Proteins captured by a retinal-based ALDH activity probe in human HCC38 breast cancer cells

HCC38 triple-negative breast cancer cells were exposed in culture to STA-181, a retinal-like activity-based probe carrying an alkyne handle that covalently labels active aldehyde dehydrogenases, or to DMSO alone. Labelled proteins from cell lysates were coupled to biotin by click chemistry, enriched on avidin beads and quantified by label-free mass spectrometry. Enrichment over the vehicle pull-down marks proteins that react with the probe.

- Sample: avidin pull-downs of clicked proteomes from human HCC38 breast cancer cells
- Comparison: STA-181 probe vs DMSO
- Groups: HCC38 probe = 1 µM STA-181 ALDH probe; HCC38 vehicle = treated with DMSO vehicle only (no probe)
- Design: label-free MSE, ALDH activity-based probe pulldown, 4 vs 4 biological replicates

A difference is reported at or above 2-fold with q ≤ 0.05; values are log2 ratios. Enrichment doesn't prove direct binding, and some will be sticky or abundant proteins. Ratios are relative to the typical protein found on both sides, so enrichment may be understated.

Of 37 proteins compared, 4 were enriched.

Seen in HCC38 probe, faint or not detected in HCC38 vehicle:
- NCEH1 (Neutral cholesterol ester hydrolase 1) | 4/4 replicates
- CKAP4 (Cytoskeleton-associated protein 4) | 4/4 replicates
- TMX1 (Thioredoxin-related transmembrane protein 1) | 4/4 replicates
- ATP2A2 (Sarcoplasmic/endoplasmic reticulum calcium ATPase 2) | 4/4 replicates

The four proteins passing the enrichment test all reside in the endoplasmic reticulum membrane: the hydrolase NCEH1, CKAP4, the thioredoxin-like TMX1 and the calcium pump ATP2A2. No aldehyde dehydrogenase passed the test in this line.